**ATAD3A (ATPase family AAA domain containing 3A), Equus caballus**

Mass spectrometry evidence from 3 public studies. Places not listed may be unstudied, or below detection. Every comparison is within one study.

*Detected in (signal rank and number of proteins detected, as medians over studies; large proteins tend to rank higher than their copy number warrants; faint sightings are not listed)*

  right atrium: no. 310 of 3000 (1 study)
  left ventricle: no. 400 of 2700 (1 study)
  left atrium: no. 890 of 2800 (2 studies, 280 to 1500)
  superficial digital flexor tendon: no. 3000 of 4600 (1 study)